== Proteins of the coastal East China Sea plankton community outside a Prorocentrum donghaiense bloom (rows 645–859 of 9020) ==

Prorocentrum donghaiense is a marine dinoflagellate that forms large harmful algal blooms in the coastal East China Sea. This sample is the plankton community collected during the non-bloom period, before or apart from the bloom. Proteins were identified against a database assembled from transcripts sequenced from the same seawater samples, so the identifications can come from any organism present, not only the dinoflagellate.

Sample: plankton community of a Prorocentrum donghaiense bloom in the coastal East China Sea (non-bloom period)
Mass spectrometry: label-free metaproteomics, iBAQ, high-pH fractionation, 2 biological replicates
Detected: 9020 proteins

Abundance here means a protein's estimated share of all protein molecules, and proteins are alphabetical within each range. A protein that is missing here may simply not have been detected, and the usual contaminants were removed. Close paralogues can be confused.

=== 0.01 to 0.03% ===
CL10225.Contig2_All – 1-322 303 1268 cytosolic fructose-1,6-bisphosphatase from Euglena gracilis
CL10225.Contig6_All – 1-322 226 1191 cytosolic fructose-1,6-bisphosphatase from Euglena gracilis
CL10313.Contig3_All – 1-257 59 829 predicted protein from Hordeum vulgare
CL10764.Contig3_All – 1-635 114 2018 predicted protein from Micromonas sp. RCC299
CL11270.Contig6_All – 1-243 6 734 light-harvesting Chl a protein 13 from Guillardia theta
CL11497.Contig2_All – 1-523 243 1811 PREDICTED: U4/U6 small nuclear ribonucleoprotein Prp3-like from Malus domestica
CL12084.Contig6_All – 1-321 196 1158 thiazole biosynthetic enzyme from Saccharum hybrid
CL1317.Contig4_All – 1-79 97 333 hypothetical protein THAOC_18320 from Thalassiosira oceanica
CL14810.Contig2_All – 1-212 70 705 N-acetylneuraminic acid phosphate synthase from Alexandrium fundyense
CL14998.Contig1_All – 1-294 65 946 mitochondrial tricarboxylate transporter-like protein 1 from Karlodinium veneficum
CL15066.Contig2_All
CL15234.Contig9_All – 1-204 46 657 hypothetical protein THAOC_20854 from Thalassiosira oceanica
CL15373.Contig2_All – 1-189 19 585 unknown from Lotus japonicus
CL15993.Contig2_All – 1-86 93 350 conserved hypothetical protein from Karlodinium veneficum
CL16915.Contig1_All from Amphidinium carterae
CL17978.Contig2_All – 1-287 127 987 hypothetical protein SELMODRAFT_153526 from Selaginella moellendorffii
CL1819.Contig2_All – 1-455 224 1588 Calciumdependent protein kinase putative from Albugo laibachii
CL19294.Contig3_All – 1-142 70 495 hypothetical protein, partial from Prorocentrum minimum
CL1975.Contig10_All – 1-166 74 571 cyclophilin from Alexandrium fundyense
CL206.Contig7_All – 1-193 60 638 ribosomal protein S5 from Karlodinium veneficum
CL209.Contig12_All – 1-449 25 1371 predicted protein from Hordeum vulgare
CL2157.Contig4_All – 1-210 28 657 fucoxanthin chlorophyll a /c binding protein from Heterosigma akashiwo
CL22118.Contig1_All – 1-571 243 1955 hypothetical protein EUTSA_v10012674mg from Eutrema salsugineum
CL23618.Contig1_All – 1-237 5 715 hypothetical protein GUITHDRAFT_154573 from Guillardia theta
CL24753.Contig1_All – 1-87 3 263 conserved unknown protein from Ectocarpus siliculosus
CL24792.Contig2_All – 1-169 95 601 hypothetical protein THAOC_03563 from Thalassiosira oceanica
CL25611.Contig1_All – 1-211 78 710 60S ribosomal protein L10a-3 from Auxenochlorella protothecoides
CL26968.Contig3_All
CL28.Contig15_All – 1-460 55 1434 methionine S-adenosyl transferase from Asterionella glacialis
CL2871.Contig3_All – 1-545 204 1838 hypothetical protein AURANDRAFT_72012 from Aureococcus anophagefferens
CL29196.Contig5_All – 1-234 130 831 light-harvesting protein, partial from Symbiodinium sp. C3
CL29699.Contig1_All – 1-236 107 814 regulatory particle non-ATPase 13, partial from Ginkgo biloba
CL30052.Contig38_All from Crypthecodinium cohnii
CL3242.Contig1_All – 1-209 114 740 eukaryotic initiation factor 4E from Pfiesteria piscicida
CL32891.Contig7_All – 1-630 160 2049 predicted protein from Micromonas sp. RCC299
CL33131.Contig2_All – 1-351 275 1327 hypothetical protein EMIHUDRAFT_102428 from Emiliania huxleyi
CL35021.Contig2_All – 1-163 198 686 chloroplast light harvesting complex protein from Heterocapsa triquetra
CL35288.Contig2_All – 1-195 128 712 hypothetical protein EMIHUDRAFT_106956 from Emiliania huxleyi
CL3642.Contig2_All – 1-506 127 1644 DEAD-box RNA helicase from Chlamydomonas reinhardtii
CL38861.Contig1_All – 1-227 270 950 predicted protein from Phaeodactylum tricornutum
CL40228.Contig1_All – 1-205 14 628 protein fucoxanthin chlorophyll a/c protein from Phaeodactylum tricornutum
CL41679.Contig2_All – 1-95 9 293 hypothetical protein GUITHDRAFT_101621 from Guillardia theta
CL42483.Contig8_All
CL42541.Contig2_All
CL4576.Contig3_All
CL46654.Contig1_All – 1-128 282 665 unknown protein from Heterocapsa triquetra
CL46862.Contig2_All – 1-113 20 358 hypothetical protein EUGRSUZ_F02710 from Eucalyptus grandis
CL49256.Contig1_All
CL50560.Contig2_All
CL52103.Contig3_All – 1-305 41 955 predicted protein from Thalassiosira pseudonana
CL52590.Contig1_All – 1-357 30 1100 conserved unknown protein from Ectocarpus siliculosus
CL52711.Contig1_All – 1-324 317 1288 hypothetical protein GUITHDRAFT_73722 from Guillardia theta
CL53312.Contig3_All – 1-210 85 714 hypothetical protein AURANDRAFT_78109 from Aureococcus anophagefferens
CL54298.Contig4_All – 1-537 138 1748 hypothetical protein SELMODRAFT_108429, partial from Selaginella moellendorffii
CL54397.Contig2_All_1
CL55331.Contig1_All – 1-342 12 1037 dihydrodipicolinate synthase from Chlamydomonas reinhardtii
CL56438.Contig1_All
CL57886.Contig1_All
CL579.Contig2_All – 1-219 3 659 light-harvesting Chl a protein 14 from Guillardia theta
CL58056.Contig5_All – 1-341 24 1046 glyceraldehyde-3-phosphate dehydrogenase from Lepidodinium chlorophorum
CL58812.Contig1_All – 1-504 84 1595 N2,N2-dimethylguanosine tRNA methyltransferase from Phytophthora parasitica
CL59036.Contig2_All – ATP synthase gamma chain, chloroplastic
CL5989.Contig2_All – Photosystem I assembly protein Ycf3 (chloroplast) from Porphyra purpurea
CL6109.Contig2_All – 1-613 207 2045 predicted protein from Micromonas sp. RCC299
CL61173.Contig4_All – 1-394 6 1187 predicted protein from Micromonas sp. RCC299
CL62469.Contig3_All – 1-258 437 1210 chloroplast translation factor Ts from Heterocapsa triquetra
CL64444.Contig2_All – 1-258 101 874 20S proteasome alpha subunit F from Volvox carteri
CL64679.Contig1_All – 1-120 323 682 RNA-binding protein from Karlodinium veneficum
CL651.Contig44_All – 1-267 69 869 ribosomal protein S3a from Amphidinium carterae
CL65126.Contig1_All – 1-204 68 679 60S ribosomal protein L15e isoform 2 from Galdieria sulphuraria
CL65455.Contig11_All – 1-249 110 856 hypothetical protein H310_00856 from Aphanomyces invadans
CL66076.Contig1_All – 1-192 6 581 fucoxanthin chlorophyll a/c-binding protein precursor from Cylindrotheca fusiformis
CL66443.Contig6_All – 1-339 11 1027 predicted protein from Phaeodactylum tricornutum
CL67804.Contig12_All – 1-115 111 455 serine hydroxymethyltransferase 2 from Ectocarpus siliculosus
CL67905.Contig2_All – 1-606 259 2076 hypothetical protein F444_18214 from Phytophthora parasitica
CL68061.Contig3_All – 1-425 79 1353 3-ketoacyl-CoA thiolase A from Phytophthora infestans
CL68158.Contig4_All – 1-422 322 1587 hypothetical protein F444_06994 from Phytophthora parasitica
CL68291.Contig3_All
CL68602.Contig5_All – 1-375 1011 2135 ATP-sulfurylase from Bathycoccus prasinos
CL68709.Contig19_All – 1-418 112 1365 PREDICTED: DEAD-box ATP-dependent RNA helicase 56 isoform X1 from Solanum lycopersicum
CL68777.Contig2_All – 1-631 248 2140 predicted protein from Micromonas sp. RCC299
CL7429.Contig6_All – 1-227 279 959 hypothetical protein AURANDRAFT_38757 from Aureococcus anophagefferens
CL7751.Contig11_All – 1-86 3 260 ribosomal protein L32 from Karlodinium veneficum
CL7904.Contig5_All – 1-634 234 2135 hypothetical protein CHLREDRAFT_178937 from Chlamydomonas reinhardtii
CL8549.Contig1_All – 1-200 348 947 hypothetical protein EMIHUDRAFT_355967 from Emiliania huxleyi
CL8789.Contig8_All – 1-140 117 536 PREDICTED: small nuclear ribonucleoprotein-associated protein B&apos from Nelumbo nucifera
CL8997.Contig5_All
CL925.Contig6_All – 1-159 482 958 oxygen evolving enhancer 1 precursor from Heterocapsa triquetra
CL931.Contig5_All – 1-418 97 1350 conserved hypothetical protein from Karlodinium veneficum
CL9600.Contig1_All
CL9838.Contig2_All – 1-416 151 1398 chloroplast light harvesting complex protein from Heterocapsa triquetra
EPSIN2 – 1-335 150 1154 Clathrin interactor EPSIN 2 from Arabidopsis thaliana
GRIP – 1-530 42 1631 Protein GRIP from Arabidopsis thaliana
L1818 – 1-181 23 565 Chlorophyll a-b binding protein L1818, chloroplastic from Chlamydomonas moewusii
Unigene100970_All – 1-129 366 752 predicted protein from Thalassiosira pseudonana
Unigene103529_All – 1-237 124 834 predicted protein from Phaeodactylum tricornutum
Unigene10590_All – 1-111 45 377 ribosomal protein L22 from Karlodinium veneficum
Unigene106507_All
Unigene109163_All – 1-193 71 649 light harvesting protein from Emiliania huxleyi
Unigene109522_All – 1-125 58 432 hypothetical protein EMIHUDRAFT_446643 from Emiliania huxleyi
Unigene110180_All from Crypthecodinium cohnii
Unigene112170_All – 1-177 26 556 hypothetical protein THAOC_10549, partial from Thalassiosira oceanica
Unigene113043_All – 1-191 597 1169 predicted protein from Hordeum vulgare
Unigene1162_All from Oryza sativa
Unigene117042_All – 1-339 1 1017 predicted protein from Micromonas sp. RCC299
Unigene117213_All
Unigene117314_All – 1-321 47 1009 predicted protein from Hordeum vulgare
Unigene118393_All – 1-198 36 629 single domain cyclophilin-type peptidyl-prolyl cis-trans protein from Prorocentrum minimum
Unigene118736_All – 1-668 100 2103 predicted protein from Ostreococcus lucimarinus
Unigene119096_All – 1-332 119 1114 NAD-dependent malate dehydrogenase from Emiliania huxleyi
Unigene121921_All – 1-170 48 557 hypothetical protein THAOC_06637 from Thalassiosira oceanica
Unigene122165_All – 1-121 134 496 frigida-LIKE protein from Medicago truncatula
Unigene12312_All
Unigene127895_All – 1-258 136 909 20S proteasome subunit beta type 5 from Guillardia theta
Unigene129826_All – 1-122 25 390 predicted protein from Phaeodactylum tricornutum
Unigene131182_All – 1-203 61 669 superoxide dismutase from Volvox carteri
Unigene13207_All – 1-107 22 342 PREDICTED: centromere-associated protein E-like isoform X6 from Musa acuminata
Unigene134612_All
Unigene134774_All – 1-123 99 467 minus strand ribosomal protein l14 from Nannochloropsis gaditana
Unigene138310_All – 1-78 3 236 phosphoglucomutase from Nannochloropsis gaditana
Unigene141098_All – 1-177 130 660 predicted protein from Micromonas pusilla
Unigene141943_All – 1-392 176 1351 PREDICTED: 26S proteasome non-ATPase regulatory subunit 11 homolog from Musa acuminata
Unigene142764_All – 1-277 27 857 chloroplast membrane protein ALBINO3 or ARTEMIS from Cyanidioschyzon merolae
Unigene144354_All – 1-123 55 423 ribosomal protein L29 from Aphanomyces astaci
Unigene156172_All – 1-180 2 541 PREDICTED: tubulin alpha chain-like from Musa acuminata
Unigene156258_All from Karlodinium veneficum
Unigene15658_All – 1-85 75 329 small nuclear ribonucleoprotein-like protein from Guillardia theta
Unigene163528_All_1
Unigene166762_All
Unigene1696_All – 1-333 161 1159 hypothetical protein, conserved from Cyanidioschyzon merolae
Unigene171916_All – 1-183 26 574 predicted protein from Phaeodactylum tricornutum
Unigene175600_All – 1-389 105 1271 chloroplast glyceraldehyde-3-phosphate dehydrogenase from Heterocapsa triquetra
Unigene175833_All – 1-254 32 793 triose-phosphate isomerase from Emiliania huxleyi
Unigene177177_All – 1-376 432 1559 fructose-1,6-bisphosphate aldolase precursor from Odontella sinensis
Unigene178496_All – 1-180 286 825 thylakoid lumenal protein from Ectocarpus siliculosus
Unigene179150_All – 1-778 131 2464 hypothetical protein AURANDRAFT_62913 from Aureococcus anophagefferens
Unigene179882_All – 1-219 70 726 cytochrome b6 from Heterocapsa triquetra
Unigene180827_All – 1-110 74 403 PREDICTED: probable U6 snRNA-associated Sm-like protein LSm4 from Prunus mume
Unigene180895_All – 1-135 32 436 unknown from Zea mays
Unigene181451_All – 1-339 176 1192 hypothetical protein SELMODRAFT_89938 from Selaginella moellendorffii
Unigene181502_All – 1-184 131 682 single domain cyclophilin-type peptidyl-prolyl cis-trans protein from Prorocentrum minimum
Unigene181556_All – 1-375 19 1143 actin from Bathycoccus prasinos
Unigene181953_All – 1-319 55 1011 hypothetical protein F442_09465 from Phytophthora parasitica
Unigene193042_All – 1-278 108 941 F-type H+-transporting ATPase subunit gamma from Nannochloropsis gaditana
Unigene194700_All
Unigene195682_All – 1-189 83 649 RS9, ribosomal protein 9 from Thalassiosira pseudonana
Unigene199173_All – 1-127 3 383 hypothetical protein THAOC_13085 from Thalassiosira oceanica
Unigene19953_All – 1-861 1215 3797 hypothetical protein EMIHUDRAFT_227419 from Emiliania huxleyi
Unigene20939_All – 1-206 327 944 hypothetical protein GUITHDRAFT_104220 from Guillardia theta
Unigene20_All – 1-333 2 1000 light-harvesting protein, partial from Symbiodinium sp. C3
Unigene21233_All – 1-212 113 748 60S ribosomal protein L13e from Galdieria sulphuraria
Unigene280256_All – 1-232 3 698 fructose-1,6-bisphosphate aldolase precursor from Odontella sinensis
Unigene280559_All – 1-184 2 553 light-harvesting protein, partial from Symbiodinium sp. C3
Unigene299361_All
Unigene3224_All – 1-135 246 650 uncharacterized protein LOC102577710 from Solanum tuberosum
Unigene325678_All – 1-220 51 710 predicted protein from Phaeodactylum tricornutum
Unigene338521_All
Unigene3525_All – 1-446 86 1423 PREDICTED: RNA-binding protein 39-like isoform X1 from Setaria italica
Unigene352_All – 1-261 9 791 chloroplast soluble peridinin-chlorophyll a-binding protein precursor from Symbiodinium sp. clade B isolate Pk702
Unigene357_All – 1-315 77 1021 chloroplast soluble peridinin-chlorophyll a-binding protein precursor from Symbiodinium sp. clade B isolate Pk702
Unigene3592_All – 1-117 93 443 chloroplast acyl carrier protein from Heterocapsa triquetra
Unigene359653_All – 1-109 42 368 60S acidic ribosomal protein P2, putative from Ricinus communis
Unigene38218_All
Unigene38298_All – 1-83 39 287 40S ribosomal protein S21 from Oxyrrhis marina
Unigene39730_All – 1-414 88 1329 phosphoglycerate kinase from Heterocapsa triquetra
Unigene39_All – 1-322 3 968 light-harvesting protein, partial from Symbiodinium sp. C3
Unigene40046_All – 1-682 119 2164 Isoamylase glycoside hydrolase family GH13, Hsp33 from Chondrus crispus
Unigene413_All – 1-308 1 924 Alba DNA/RNA-binding protein from Arabidopsis thaliana
Unigene414686_All
Unigene41531_All – 1-160 501 980 hypothetical protein VOLCADRAFT_106506 from Volvox carteri
Unigene41835_All – 1-221 52 714 hypothetical protein EMIHUDRAFT_101973 from Emiliania huxleyi
Unigene419951_All – 1-111 3 335 ribosomal protein L26 from Karlodinium veneficum
Unigene422899_All – 1-82 45 290 acidic ribosomal protein, partial from Prorocentrum minimum
Unigene423279_All – 1-130 42 431 ribosomal protein S13 from Amphidinium carterae
Unigene423794_All
Unigene4291_All – 1-657 65 2035 predicted protein from Ostreococcus lucimarinus
Unigene430347_All – 1-56 16 183 unnamed protein product from Blastocystis hominis
Unigene43151_All – 1-84 73 324 transmembrane ATPase from Chlamydomonas reinhardtii
Unigene43336_All – 1-235 191 895 PREDICTED: ribosome-recycling factor, chloroplastic-like from Pyrus x
Unigene452424_All – 1-90 49 318 conserved unknown protein from Ectocarpus siliculosus
Unigene454806_All
Unigene458617_All – 1-100 2 301 unnamed protein product from Albugo candida
Unigene46073_All – 1-189 55 621 hypothetical protein GUITHDRAFT_152424 from Guillardia theta
Unigene46266_All – 1-186 135 692 hypothetical protein AURANDRAFT_62486 from Aureococcus anophagefferens
Unigene4644_All – 1-114 60 401 predicted protein from Hordeum vulgare
Unigene46461_All – 1-204 108 719 hypothetical protein THAOC_09758, partial from Thalassiosira oceanica
Unigene46586_All – 1-204 102 713 hypothetical protein SELMODRAFT_270900 from Selaginella moellendorffii
Unigene507057_All
Unigene5259_All – 1-147 61 501 50S ribosomal protein L18 from Medicago truncatula
Unigene526125_All – 1-76 42 269 hypothetical protein SPRG_09658, partial from Saprolegnia parasitica
Unigene57115_All – 1-166 30 527 PREDICTED: peptidyl-prolyl cis-trans isomerase CYP19-3-like from Malus domestica
Unigene57676_All – 1-215 219 863 ubiquinol:cytochrome c oxidoreductase cytochrome c1, mitochondrial from Volvox carteri
Unigene5845_All – 1-247 159 899 hypothetical protein GUITHDRAFT_156077, partial from Guillardia theta
Unigene59925_All – 1-361 82 1164 peridinin-chlorophyll a-binding protein PCP precursor from Lingulodinium polyedrum
Unigene59926_All – 1-362 51 1136 chloroplast peridinin-chlorophyll a-binding protein precursor from Alexandrium tamarense
Unigene60888_All – 1-185 118 672 predicted protein from Micromonas pusilla
Unigene6162_All – 1-457 55 1425 PSII CP43 apoprotein from Heterocapsa triquetra
Unigene645803_All
Unigene66727_All – 1-613 83 1921 molecular chaperone DnaK from Galdieria sulphuraria
Unigene667772_All – 1-77 4 234 40S ribosomal protein S8 from Karlodinium veneficum
Unigene711977_All – 1-136 60 467 predicted protein from Phaeodactylum tricornutum
Unigene726084_All – 1-123 1 369 Phosphoribulokinase from Ectocarpus siliculosus
Unigene79324_All – 1-364 15 1106 chloroplast sedoheptulose-1,7-bisphosphatase from Lingulodinium polyedrum
Unigene79889_All – 1-184 100 651 single domain cyclophilin-type peptidyl-prolyl cis-trans protein from Prorocentrum minimum
Unigene80513_All – 1-237 84 794 hypothetical protein EMIHUDRAFT_219695 from Emiliania huxleyi
Unigene85075_All – 1-195 41 625 60S ribosomal protein L1Ae from Galdieria sulphuraria
Unigene8691_All
Unigene87372_All – 1-249 104 850 PREDICTED: 60S ribosomal protein L6-like isoform X1 from Nicotiana sylvestris
Unigene88189_All – 1-113 66 404 basic nuclear protein from Amphidinium carterae
Unigene88360_All – 1-108 2 325 phycoerythrin alpha-subunit 1-1 from Rhodomonas minuta
Unigene930_All – 1-190 93 662 conserved hypothetical protein from Noctiluca scintillans
Unigene947_All – 1-377 95 1225 PREDICTED: 60S ribosomal protein L4-like isoform 1 from Glycine max
Unigene98023_All – 1-444 1202 2533 unnamed protein product from Blastocystis hominis
Unigene99759_All – 1-167 137 637 unknown from Noctiluca scintillans
Unigene9_All – 1-328 1 984 light-harvesting protein, partial from Symbiodinium sp. C3